**Cd200 (OX-2 membrane glycoprotein), Mus musculus**

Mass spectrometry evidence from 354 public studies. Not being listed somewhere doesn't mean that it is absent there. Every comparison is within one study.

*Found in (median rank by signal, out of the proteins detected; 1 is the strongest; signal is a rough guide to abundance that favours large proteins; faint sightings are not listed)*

* superior mesenteric artery; #81 of 2400 (1 study)
* thoracic aorta; #220 of 7900 (1 study)
* primary neurons; #420 of 5000 (2 studies, 320 to 520)
* glomerular endothelial cells; #400 of 4000 (1 study)
* cortico-hippocampal neurons; #400 of 3800 (1 study)
* olfactory bulb; #400 of 3600 (1 study)
* cultured hippocampal neurons; #440 of 4400 (1 study)
* urine; #330 of 2000 (1 study)
* bEnd.3 cells; #560 of 5300 (2 studies, 500 to 620)
* tendon; #470 of 3600 (1 study)
* kidney glomerulus; #750 of 8800 (1 study)
* aorta; #470 of 2800 (6 studies, 160 to 720)
* cortical neurons; #640 of 4900 (9 studies, middle half 390 to 2000)
* brainstem; #680 of 5000 (2 studies, 430 to 930)
* hippocampal neurons; #830 of 7300 (2 studies, 810 to 840)
* cerebrospinal fluid; #420 of 1800 (5 studies, 330 to 510)
* hypothalamus; #700 of 3900 (9 studies, middle half 460 to 780)
* ventral tegmental area; #670 of 3200 (1 study)
* spinal cord; #700 of 3300 (3 studies, 510 to 1800)
* aortic root; #640 of 2400 (1 study)
* aortic arch; #590 of 1900 (2 studies, 400 to 770)
* mixed forebrain culture; #790 of 3300 (1 study)
* adipose tissue; #1100 of 6500 (1 study)
* frontal cortex; #740 of 2800 (2 studies, 740 to 750)
* hippocampus; #920 of 4100 (39 studies, middle half 690 to 1300)
* cortex; #880 of 3400 (4 studies, 500 to 1100)
* prefrontal cortex; #1200 of 5600 (4 studies, 790 to 1400)
* cerebral cortex; #1100 of 4500 (15 studies, middle half 810 to 1400)
* nucleus accumbens; #990 of 3600 (2 studies, 820 to 1200)
* dorsal root ganglion; #1500 of 7900 (3 studies, 950 to 1600)
* brain; #1100 of 4400 (43 studies, middle half 800 to 1800)
* neural retina; #1400 of 6200 (2 studies, 1300 to 1500)
* striatum; #1300 of 5200 (6 studies, 560 to 2900)
* dentate gyrus; #1100 of 3800 (2 studies, 830 to 1400)
* sciatic nerve; #1500 of 6400 (5 studies, 1200 to 1800)
* muscle-tendon junction; #1100 of 3400 (1 study)
* jejunum; #1700 of 7600 (2 studies, 1400 to 1900)
* small intestine; #1600 of 6900 (1 study)
* colon; #1800 of 8200 (4 studies, 1600 to 2300)
* intestine; #1700 of 7600 (3 studies, 1500 to 2100)
* glomeruli; #2000 of 9700 (1 study)
* lung; #1600 of 5700 (19 studies, middle half 830 to 2500)
* gonadal white adipocytes; #1800 of 7600 (1 study)
* corpus callosum; #1500 of 5100 (2 studies, 810 to 2200)
* brown adipose tissue; #1400 of 4500 (10 studies, middle half 1100 to 1900)
* circle of Willis; #1400 of 4000 (1 study)
* glomerulus; #1700 of 6200 (4 studies, 750 to 3100)
* retina; #1600 of 5400 (6 studies, 1200 to 3300)
* cerebellum; #1500 of 4500 (8 studies, middle half 1100 to 1900)
* motor cortex; #1000 of 2100 (1 study)
* left ventricle; #1600 of 4900 (3 studies, 1200 to 2600)
* cortical cultures (Mus musculus with Human alphaherpesvirus 1); #1500 of 4100 (1 study)
* brain endothelial cells; #1500 of 4300 (5 studies, 1000 to 1700)
* cortical cultures; #1600 of 4200 (1 study)
* embryonic cerebral cortex; #1900 of 6200 (2 studies, 1800 to 2100)
* cardiomyocytes; #1900 of 5800 (2 studies, 830 to 3000)
* subcutaneous adipose tissue; #2000 of 6200 (2 studies, 1800 to 2200)
* epididymal white adipose tissue; #2100 of 6200 (3 studies, 1400 to 3000)
* heart; #1800 of 4600 (21 studies, middle half 1400 to 2500)
* suprachiasmatic nucleus; #1000 of 1500 (1 study)
* pancreatic islets; #2300 of 7200 (4 studies, 1800 to 2900)
* gonadal adipose tissue; #2100 of 6400 (1 study)
* soleus muscle; #1900 of 4800 (5 studies, 1200 to 2600)
* dentate gyrus granule cell layer; #1700 of 3700 (1 study)
* Th17 cells; #2000 of 4600 (2 studies, 1100 to 2800)
* visceral adipose tissue; #2300 of 6300 (2 studies, 2100 to 2600)
* hippocampal CA pyramidal cell layer; #1800 of 3800 (1 study)
* heart left ventricle; #2100 of 4700 (2 studies, 2000 to 2100)
* thalamus; #2900 of 8800 (1 study)
* right atrium; #2300 of 5500 (2 studies, 1400 to 3100)
* lymph node T cells; #2600 of 7000 (1 study)
* ovary; #2600 of 6900 (2 studies, 1100 to 4000)
* skeletal muscle; #2000 of 4200 (6 studies, 960 to 3500)
* renal proximal tubule cells; #1400 of 2000 (1 study)
* left atrium; #2300 of 5300 (2 studies, 1700 to 2900)
* oocytes; #1900 of 3800 (2 studies)
* lung tumor; #2400 of 5500 (1 study)
* muscle stem cells; #2500 of 5900 (2 studies, 580 to 4500)
* medial prefrontal cortex; #1600 of 2400 (1 study)
* subcutaneous white adipose tissue; #2600 of 6100 (3 studies, 1700 to 3300)
* CD8+ T cells; #2900 of 7100 (5 studies, 1900 to 4800)
* osteoclasts; #2100 of 3500 (1 study)
* gastrocnemius muscle; #2300 of 4100 (3 studies, 2100 to 2800)
* diaphragm; #2800 of 6100 (1 study)
* pancreas; #3100 of 7400 (2 studies, 2700 to 3500)
* kidney tubules; #2800 of 6100 (2 studies, 2600 to 3000)
* right ventricle; #2600 of 4900 (3 studies, 1200 to 3200)
* testis; #3500 of 8400 (3 studies, 3000 to 4400)
* quadriceps muscle; #2500 of 4200 (2 studies, 1500 to 3500)
* kidney; #3000 of 5800 (14 studies, middle half 2300 to 3800)
* spinal cord stem cell cultures; #2800 of 4900 (1 study)
* spleen; #3600 of 8100 (7 studies, 2500 to 4100)
* paw skin; #3300 of 6900 (2 studies, 2900 to 3800)
* stomach; #3600 of 7700 (3 studies, 2400 to 3800)
* cortical neurons (Mus musculus with West Nile virus); #3100 of 4800 (1 study)
* mammary xenograft tumor (Homo sapiens with Mus musculus); #4000 of 8100 (1 study)
* forebrain excitatory neurons; #3000 of 4700 (1 study)
* forebrain; #3900 of 7600 (1 study)
* hippocampal graft (Homo sapiens with Mus musculus); #3900 of 7600 (1 study)
* large intestine; #3900 of 7300 (1 study)
* CD4+ T cells; #4000 of 7400 (3 studies, 3600 to 4300)
* lung fibroblasts; #3900 of 7100 (1 study)
* astrocytes; #3900 of 6800 (2 studies, 3000 to 4900)
* neuroblastoma tumor; #4600 of 8200 (2 studies, 4300 to 4900)
* cardiac outflow tract; #4200 of 6200 (1 study)
* B cells; #4200 of 6000 (1 study)
* thymus; #4900 of 7900 (2 studies, 4200 to 5600)
* embryo head; #4900 of 7400 (1 study)

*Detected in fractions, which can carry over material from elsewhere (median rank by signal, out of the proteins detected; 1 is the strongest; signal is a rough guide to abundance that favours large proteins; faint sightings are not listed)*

* cortical neuron neurites, neurites; #110 of 4500 (1 study)
* cortical neuron soma, soma; #180 of 5800 (1 study)
* small intestinal epithelial cells, membranes; #420 of 6400 (1 study)
* frontal cortex, synaptosomes; #340 of 3100 (1 study)
* brain, extracellular vesicles; #300 of 1700 (4 studies, 190 to 440)
* inferior colliculus, synaptosome-enriched P2 fraction; #520 of 4700 (1 study)
* brain, synaptosomes; #320 of 1800 (1 study)
* cortical neurons, axons; #260 of 1100 (1 study)
* hippocampus, synaptic membranes; #420 of 2900 (1 study)
* hippocampus, synaptosomes; #550 of 4800 (5 studies, 420 to 970)
* prefrontal cortex, synaptic membranes; #470 of 3100 (1 study)
* cerebral cortex, synaptosomes; #690 of 6400 (2 studies, 560 to 810)
* hippocampus, P2 membrane fraction; #490 of 2900 (1 study)
* striatum, synaptic membranes; #480 of 2700 (2 studies, 300 to 650)
* brain, myelin; #420 of 1600 (1 study)
* cortical neurons, membranes; #490 of 2100 (1 study)
* brain, synaptic vesicles; #640 of 3100 (1 study)
* dental epithelium, nucleus; #550 of 2000 (1 study)
* lung, extracellular vesicles; #640 of 2600 (1 study)
* brain, synaptoneurosomes; #810 of 4300 (1 study)
* brain microvessels, microvascular fragments; #1300 of 9100 (1 study)
* brain and spinal cord, myelin; #900 of 4400 (1 study)
* cerebral cortex, cytosol; #1300 of 8200 (1 study)
* striatum synaptosomes, synaptosomes; #720 of 2500 (1 study)
* brain, membranes; #980 of 4000 (2 studies, 910 to 1000)
* cerebral cortex, synaptoneurosomes; #1400 of 5500 (2 studies, 660 to 2100)
* hippocampus, cytosol; #1600 of 7800 (1 study)
* small intestinal epithelial cells, cytosol; #1500 of 4900 (1 study)
* striatum, synaptosomes; #2000 of 7800 (1 study)

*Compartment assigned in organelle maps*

* plasma membrane; cortical neurons

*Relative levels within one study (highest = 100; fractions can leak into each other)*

* glomerular endothelial cells 100, mesangial cells 2, podocytes 1
* brain 100, kidney 38, liver 14
* lung 100
* tendon 100, skeletal muscle 34, muscle-tendon junction 22
* cerebral cortex 100, hippocampus 62, cerebellum 31
* brain 100, kidney 31, liver 24
* brain 100, gonadal adipose tissue 36, subcutaneous white adipose tissue 29, lung 25, down to bone marrow 4
* dorsal spinal cord 100, dorsal root ganglion 76, sciatic nerve 66, paw skin 17

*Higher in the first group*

* Compound 27 Elovl1 inhibitor (5 days) vs vehicle — cytoplasmic fraction of bone marrow cells from INR leukemic mice co-cultured with bone marrow endothelial cells — 2.6-fold (n=3)
* Compound 27 Elovl1 inhibitor (7 days) vs vehicle — membrane fraction of bone marrow cells from INR leukemic mice co-cultured with bone marrow endothelial cells — 2.7-fold (n=3)
* CD3/CD28 activation for 24 h vs non-stimulated, empty vector — primary CD4+ T cells from mice transduced with an empty vector — 2.9-fold (n=4)
* CD3/CD28 activation for 48 h vs non-stimulated, empty vector — primary CD4+ T cells from mice transduced with an empty vector — 2.5-fold (n=4)
* pexidartinib (PLX3397) microglia depletion vs untreated control — cerebrospinal fluid of 3-month-old C57BL/6J mice — 2.1-fold (n=9)
* treated vs untreated — distal colon of mice — 1.8-fold (n=8)
* 4 weeks vs 1 week of age — kidney of C57BL/6J mice — 2.1-fold (n=10)
* 32 °C vs 37 °C, both in 350 mOsm/l medium — quiescent primary lung fibroblasts from mice, grown to confluence in culture — 2.3-fold (n=2)
* day 21 vs day 7 of osteogenic differentiation — matrix vesicles isolated from extracellular matrix of MC3T3-E1 mouse osteoblast cultures — 3.1-fold (n=3)
* 24 h activation with anti-CD3/CD28 vs resting, young mice — naive CD4+ T cells purified from spleens of mice — quantified only in young activated (n=3)
* E15.5 vs E14 — neocortex lysate of CD-1 mice — 8-fold (n=3)
* E17 vs E15.5 — polysome fraction from neocortex of CD-1 mice — 2.4-fold (n=3)
* valinomycin with oleic acid vs valinomycin alone — mouse NIH-3T3 fibroblasts — quantified only in Valinomycin + oleic acid (n=3)
* voluntary wheel running vs sedentary, female mice at ZT16 — quadriceps muscle of young mice — 1.7-fold (n=3)
* 4 weeks vs 1 week of age — spleen of C57BL/6J mice — 2.9-fold (n=10)
* hypoxia vs normoxia, wild type — murine T cells — quantified only in WT hypoxia (n=4)

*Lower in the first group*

* angiotensin II infusion vs saline — aorta segments of adult male Apoe-/- mice — 1.8-fold (n=48)
* angiotensin II infusion vs saline — aorta segments of adult male Ldlr-/- mice — 2.2-fold (n=48)
* LPS + IL-4 stimulation vs naive — primary B cells from mouse lymph nodes, activated in culture — 2.3-fold (n=3)
* activated vs naive — primary B cells from mouse lymph nodes — 1.9-fold (n=3)
* LPS and IL-4 (24 h) vs naive — CD19+ B cells sorted from lymph nodes of adult C57BL/6 mice — 2.6-fold (n=3)
* anti-CD40 + IL-4 (40 h) vs naive — B cells purified from lymph nodes of adult C57BL/6 mice — 1.6-fold (n=3)
* anti-IgM (40 h) vs naive — B cells purified from lymph nodes of adult C57BL/6 mice — 2-fold (n=3)
* anti-IgM + anti-CD40 (40 h) vs naive — B cells purified from lymph nodes of adult C57BL/6 mice — 2-fold (n=3)
* anti-IgM + anti-CD40 + IL-4 (40 h) vs naive — B cells purified from lymph nodes of adult C57BL/6 mice — 1.9-fold (n=3)
* anti-IgM + IL-4 (40 h) vs naive — B cells purified from lymph nodes of adult C57BL/6 mice — 1.6-fold (n=3)
* 4 weeks vs 1 week of age — brain of C57BL/6J mice — 1.9-fold (n=9)
* high-fat diet vs normal chow diet — interscapular brown adipose tissue of mice — 1.4-fold (n=4)
* PD184352 (2 uM) vs no inhibitor, both GP33-stimulated for 24 h — CD8 T cells sorted from lymph nodes of P14 TCR-transgenic mice after in vitro peptide stimulation — 2-fold (n=3)
* cyclopiazonic acid (36 h) vs untreated — cranial motor neurons induced from mouse embryonic stem cells — 1.4-fold (n=2)
* medium from Atg7 knockout adipocytes vs medium from wild type adipocytes, both on high-fat diet — medium conditioned for 24 h by gonadal white adipose tissue adipocytes from high-fat-diet-fed mice — 2.3-fold (n=4)
* lanifibranor (30 mg/kg, 21 days) vs vehicle — liver of female Lal-/- (lysosomal acid lipase-deficient) mice — 2-fold (n=4)
* Tmed6 knockdown vs control — mouse MIN6 pancreatic beta-cells — 1.6-fold (n=4)
* 4F mini-oocytes (day 21) vs in vivo fully grown oocytes — oocyte-like cells (mini-oocytes) induced in culture from mouse embryonic stem cells vs fully grown oocytes collected from ovaries of mice — quantified only in In vivo oocytes (n=3)
* 8F mini-oocytes (day 21) vs in vivo fully grown oocytes — oocyte-like cells (mini-oocytes) induced in culture from mouse embryonic stem cells vs fully grown oocytes collected from ovaries of mice — quantified only in In vivo oocytes (n=3)
* high-fat diet, L-NAME and chronic hypoxia vs standard chow diet — right ventricle of adult mice — 1.8-fold (n=4)
* chronic hypoxia vs standard chow diet (normoxia) — right ventricle of adult mice — 2-fold (n=4)
* chronic hypoxia added to high-fat diet and L-NAME vs high-fat diet and L-NAME alone — right ventricle of adult mice — 1.5-fold (n=5)
* imiquimod with vehicle gel vs vehicle gel only — back skin of adult mice — 1.5-fold (n=6)
* smooth muscle-specific LRP1 knockout vs wild type — superior mesenteric artery of 14-week-old mice — 2.8-fold (n=4)
* high-fat diet vs control diet — visceral white adipose tissue of adult male C57BL/6 mice — 2.3-fold (n=6)

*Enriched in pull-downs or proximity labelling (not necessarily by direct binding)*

* light irradiation (100 mA) vs no light — biotin-labeled proteins enriched from mouse cerebellum after in vivo photo-proximity labeling with GRID2 nanobody Nb381-DBF and labeling reagent 3 (Hyd-PEG4-dBt) — 2.4-fold (n=2)
* anti-IgLON5 antibody-induced IgLON5 cluster proximity labeling vs control IgG labeling — primary hippocampal neurons from wild-type neonatal mice cultured to DIV12, biotinylated by antibody-guided proximity labeling — 13-fold (n=4)

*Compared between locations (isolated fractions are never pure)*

* brain capillary fraction vs whole brain lysate — Mus musculus — 4.4-fold lower (n=4)
* isolated brain endothelial cells vs full brain tissue — Mus musculus — 1.6-fold lower (n=4)
* cerebellum vs hippocampus, males — Mus musculus synaptic membranes — 3.1-fold lower (n=4)
* kidney vs brain — Mus musculus — 2.7-fold lower (n=2)
* kidney vs brain — Mus musculus — 3.2-fold lower (n=2)
* liver vs brain — Mus musculus — 7.1-fold lower (n=2)
* liver vs brain — Mus musculus — 4.3-fold lower (n=2)
* lung vs liver, ZT7 — Mus musculus nuclear extract — quantified only in Lung ZT7 (n=3)
* lung vs liver, ZT10 — Mus musculus nuclear extract — quantified only in Lung ZT10 (n=3)
* mesangial cells vs endothelial cells — Mus musculus — 23-fold lower (n=5)
* podocytes vs endothelial cells — Mus musculus — 67-fold lower (n=5)
* exosomes vs parental cell lysate — Mus musculus T-cell blasts — 14-fold higher (n=3)
* exosomes vs parental cell lysate — Mus musculus T-cell blasts — quantified only in CD8 exosomes (n=3)
* tendon vs central muscle — soleus muscle of mice, dissected into parts — 3-fold higher (n=4)
* tendon vs muscle-tendon junction — soleus muscle of mice, dissected into parts — 4.3-fold higher (n=4)